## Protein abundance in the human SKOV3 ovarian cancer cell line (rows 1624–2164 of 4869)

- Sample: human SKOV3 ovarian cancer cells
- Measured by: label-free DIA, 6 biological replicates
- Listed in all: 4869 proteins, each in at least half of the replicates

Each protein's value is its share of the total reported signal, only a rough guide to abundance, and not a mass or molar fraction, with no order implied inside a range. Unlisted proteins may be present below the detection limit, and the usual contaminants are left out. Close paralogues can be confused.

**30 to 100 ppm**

- AACS
- AAMDC
- AARSD1
- ABCB7
- ABCC4
- ABHD10
- ABHD11
- ACOT1
- ACOT13
- ACSL1
- ACTA2/ACTG2
- ADAM9
- ADAR
- ADPRS
- AFDN
- AFG2A
- AIFM2
- AK6
- AKR1C1
- ALG5
- AP1M1
- AP1S2
- APOL2
- ARHGAP17
- ARHGAP29
- ARIH1
- ARK2N
- ARPP19
- ATG7
- ATP13A1
- ATXN2L
- B2M
- BABAM2
- BACC1
- BCAM
- BCKDHA
- BCLAF1
- BICC1
- BICD2
- BOP1
- BROX
- BZW2
- C11orf68
- C1QBP
- C3
- CAB39
- CARS2
- CASK
- CASP6
- CASP7
- CASP8
- CAVIN2
- CC2D1A
- CCDC47
- CCDC50
- CD109
- CD46
- CD81
- CDA
- CDH2
- CDK11B/CDK11A
- CDK6
- CDK7
- CDK9
- CDKN2AIP
- CEBPZ
- CELF1
- CERS2
- CGGBP1
- CHCHD3
- CHD1L
- CHD3/CHD4
- CHD4
- CISD2
- CLCC1
- CLPX
- CLU
- CLUH
- CNOT10
- COASY
- COL1A1
- COL26A1
- COX7A2
- CPSF2
- CPSF3
- CSK
- CSTF1
- CSTF2
- CSTF3
- CTBP1
- CTNNBL1
- CUL1
- CUL2
- CUL3
- CYB5R4
- CYBRD1
- CYP51A1
- CZIB
- DBNL
- DDAH2
- DDRGK1
- DDX18
- DDX23
- DDX24
- DDX27
- DHCR7
- DIABLO
- DKC1
- DNAJA2
- DNAJB11
- DNMT1
- DNPEP
- DNPH1
- DOCK7
- DPP3
- DRAP1
- DRG2
- DVL2
- DYNLT1
- EBNA1BP2
- EI24
- EIF2AK2
- EIF2B1
- EIF2B3
- EIF2B5
- EIF4G3
- ELAC2
- ELOC
- EMC1
- EMC2
- EMC3
- ENSA
- EPB41L1
- EPDR1
- EPS15L1
- ERAL1
- ERAP1
- ERGIC1
- ERGIC3
- EXOC4
- EXOSC9
- F11R
- F3
- FAF1
- FAHD2A
- FAM114A1
- FAM3C
- FARP1
- FARSA
- FLYWCH2
- FXN
- FXR1
- GALNT2
- GALNT7
- GAPVD1
- GCLC
- GGCT
- GINS4
- GLG1
- GLYR1
- GMFB
- GMPPA
- GMPPB
- GNAQ
- GNL1
- GOLGA4
- GOLGA7
- GOLGB1
- GORASP2
- GOT1
- GPAA1
- GPC1
- GPD2
- GRB2
- GRPEL1
- GRSF1
- GSK3B
- GSS
- GSTK1
- GTF2F2
- GTF3C1
- HAGH
- HBS1L
- HDAC1
- HDDC2
- HDGFL2
- HEATR1
- HIKESHI
- HMOX2
- HSPBP1
- HSPG2
- HTATIP2
- ICMT
- IDO1
- IER3IP1
- IFI35
- IGBP1
- IGF2BP2
- IGF2BP3
- IPO8
- IRF2BPL
- IRF3
- IST1
- ISY1
- ITGAV
- ITGB5
- ITPK1
- IVNS1ABP
- KBTBD4
- KIF13B
- KIF23
- KIF2A
- KLC1
- LACTB2
- LAMB1
- LAMC1
- LCMT1
- LETM1
- LIG1
- LMF2
- LPCAT1
- LPCAT3
- LRRFIP1
- LSM12
- LSM14A
- LSM7
- LSM8
- LUZP1
- M6PR
- MACF1
- MAGT1
- MAP2K2
- MAPK14
- MBD2
- MCM4
- MCM6
- MCMBP
- MCU
- MEAK7
- METTL1
- MOB1B/MOB1A
- MON2
- MOV10
- MPP1
- MPRIP
- MPST
- MRE11
- MRPL1
- MRPL10
- MRPL11
- MRPL17
- MRPL23
- MRPL27
- MRPL43
- MRPL50
- MRPL53
- MRPL58
- MRPS23
- MSH2
- MSH6
- MT-CO1
- MTA2
- MTAP
- MTCH1
- MTHFD2
- MTREX
- MVD
- MYH10
- MYH11
- MYL6B
- MYLK
- NAA50
- NAGLU
- NAPG
- NAPRT
- NAXE
- NBN
- NCAPG
- NCBP2
- NCLN
- NCOA5
- NDUFA11
- NDUFA4
- NDUFA9
- NDUFAF2
- NDUFAF4
- NDUFB10
- NDUFB3
- NDUFS8
- NFU1
- NHERF1
- NHLRC2
- NHP2
- NIBAN1
- NIF3L1
- NIPSNAP1
- NIPSNAP3A
- NLRP2
- NMI
- NMRAL1
- NOC2L
- NOP53
- NR2C2AP
- NRBP1
- NSUN4
- NT5DC1
- NTPCR
- NUCB1
- NUMB
- NUP155
- NUP160
- NUP188
- NUP205
- NUP88
- NUP98
- NXN
- OGDH
- OPA1
- OSGEP
- PABPN1
- PAK1
- PANK4
- PAPSS2
- PARP4
- PAWR
- PAXX
- PC
- PCBD2
- PCYT1A
- PDE12
- PDLIM5
- PDXP
- PELP1
- PES1
- PEX14
- PIR
- PITPNB
- PITRM1
- PLCB4
- PLXNB2
- PMM2
- PMPCA
- PNN
- PNPT1
- POLDIP2
- POLR1C
- POLR1F
- POLR2A
- POLR2B
- PON2
- PPAT
- PPCS
- PPFIBP1
- PPIG
- PPIH
- PPM1B
- PPP5C
- PPP6C
- PPP6R3
- PREP
- PRKAG1
- PRPF3
- PRPF31
- PSME4
- PSMG2
- PTPRJ
- PUM3
- PUS7
- PVR
- PYCR1
- PYCR3
- QTRT1
- RAB11FIP1
- RAB12
- RAB13
- RAB1B
- RAB32
- RAB3A
- RAB3B
- RAB4A
- RAB5A
- RABGAP1
- RABIF
- RALA
- RAP1A
- RASA1
- RAVER1
- RB1
- RBBP7
- RBM25
- RBMS1
- RDH11
- RECQL
- RFC2
- RFC4
- RNF213
- RO60
- ROCK2
- RP2
- RPA2
- RPAP3
- RPRD1A
- RPRD1B
- RPS6KA1
- RPS6KA3
- RRAS2
- RRP1
- RRP1B
- RRP9
- RTCA
- RTN3
- RUSF1
- S100A16
- SAMHD1
- SAR1B
- SART3
- SCAMP1
- SCARB2
- SCCPDH
- SCRIB
- SDF4
- SEC24D
- SEC63
- SERPINE1
- SF3A2
- SF3B6
- SFXN1
- SGTB
- SH3BP4
- SH3GLB1
- SHOC2
- SIRPA
- SKIC3
- SLC25A13
- SLC26A2
- SLC27A4
- SLC30A1
- SLC39A10
- SMAP1
- SMARCA5
- SMCHD1
- SMYD5
- SNAP29
- SNF8
- SNRPGP15/SNRPG
- SNTB2
- SNX1
- SNX17
- SNX5
- SOD2
- SORD
- SPART
- SPATS2L
- SPCS2
- SPCS3
- SPIN1
- SPTLC2
- SQSTM1
- SRP19
- SRP54
- SRP72
- SRPRB
- STAM
- STAU2
- STRBP
- STRN4
- STX17
- STX4
- STX5
- SUCLG2
- SUMO1
- SUPT5H
- SWAP70
- TACO1
- TAF6L
- TBC1D9B
- TBCC
- TBL3
- TCERG1
- TCOF1
- TES
- TGFB1I1
- TIAL1
- TIMM44
- TIPRL
- TLE1
- TMCO1
- TMEM126A
- TMT1A
- TMX4
- TOMM22
- TOMM70
- TOR1AIP1
- TP53I3
- TPM2
- TPMT
- TPP1
- TRA2A
- TRA2B
- TRIOBP
- TRIP6
- TRIR
- TSFM
- TUBGCP3
- TXNRD2
- UBA2
- UBA5
- UBE2E1/UBE2E2
- UBFD1
- UBXN6
- UFM1
- UNC45A
- UQCC1
- USP11
- USP8
- VAMP7
- VMP1
- VPS16
- VPS35L
- VPS37A
- VPS4A
- WASHC2A
- WASL
- WBP2
- WDR12
- WDR36
- WDR70
- XPOT
- YBX3
- YES1
- YIF1A
- YIF1B
- YME1L1
- YTHDF2
- YTHDF3
- ZC3H11A
- ZC3HAV1
- ZFR
- ZNF185
- ZNF326
- ZNRD2